**Rattus norvegicus Zranb2 (Zinc finger Ran-binding domain-containing protein 2)**

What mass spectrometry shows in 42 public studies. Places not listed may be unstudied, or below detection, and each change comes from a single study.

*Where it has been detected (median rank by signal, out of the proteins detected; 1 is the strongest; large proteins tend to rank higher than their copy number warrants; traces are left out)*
- heart primordium | #1300 of 7200 (1 study)
- primitive heart tube | #1400 of 7100 (1 study)
- spleen | #980 of 2600 (1 study)
- INS-1 cells | #1400 of 5000 (1 study)
- INS-1 832/13 cells | #1300 of 3200 (1 study)
- R28 cells | #1500 of 4200 (1 study)
- thymus | #1500 of 3800 (1 study)
- cardiomyocytes | #1700 of 4700 (2 studies, 1400 to 2100)
- lung | #2000 of 5100 (3 studies, 1500 to 2700)
- PC12 cells | #1500 of 2700 (2 studies, 870 to 2100)
- hippocampus | #2700 of 8000 (3 studies, 2500 to 3000)
- INS-1E cells | #3000 of 10000 (1 study)
- brain | #1900 of 3900 (3 studies, 1700 to 3000)
- cultured neuronal cells | #2400 of 6300 (1 study)
- testis | #1700 of 2900 (3 studies, 1700 to 2500)
- submandibular gland | #2200 of 4700 (1 study)
- nucleus accumbens | #2600 of 5900 (2 studies, 2100 to 3000)
- kidney | #2900 of 7300 (3 studies, 2500 to 3800)
- heart | #2600 of 5500 (4 studies, 2300 to 3700)
- glomerulus | #2800 of 6200 (1 study)
- medial amygdala | #2500 of 4500 (1 study)
- kidney tubules | #2900 of 5900 (1 study)
- cerebellum molecular layer | #2800 of 5100 (1 study)
- NR8383 cells | #3200 of 6000 (1 study)
- liver | #2800 of 4600 (3 studies, 1800 to 2800)
- astrocytes | #2500 of 3700 (1 study)
- neurointermediate lobe of pituitary | #3600 of 7400 (2 studies, 3500 to 3800)
- cortical neurons | #2900 of 4700 (1 study)
- frontal cortex | #3000 of 4800 (1 study)
- bone marrow mesenchymal stromal cells | #3700 of 7300 (1 study)
- medial prefrontal cortex | #3000 of 4500 (1 study)
- spinal cord | #3900 of 6000 (2 studies, 2800 to 4900)

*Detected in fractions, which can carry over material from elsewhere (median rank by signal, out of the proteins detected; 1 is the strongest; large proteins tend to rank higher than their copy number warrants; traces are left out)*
- INS-1E cells, nucleus | #1900 of 9300 (1 study)
- INS-1E cells, membranes | #2600 of 9300 (1 study)

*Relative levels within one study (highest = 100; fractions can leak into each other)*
- fractions of INS-1E cells: nucleus 100, membranes 53, whole 44, cytoplasm 28

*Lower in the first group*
- rat PC12 cells (total cell lysate); ATG5 knockout vs wild type: 1.9× (n=3)

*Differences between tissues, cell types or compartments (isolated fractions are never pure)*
- Rattus norvegicus INS-1E cells; cytoplasm vs total lysate: 2× lower (n=3)
- Rattus norvegicus INS-1E cells; nucleus vs total lysate: 2.1× higher (n=3)
- Rattus norvegicus; lung vs kidney: 1.6× higher (n=4)

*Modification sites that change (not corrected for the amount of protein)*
- S290 phosphorylation (O35986): differentiated rat L6 myotubes; hyperosmotic stress vs untreated: 6× lower (n=3)
- S294 phosphorylation (O35986): differentiated rat L6 myotubes; hyperosmotic stress vs untreated: 6× lower (n=3)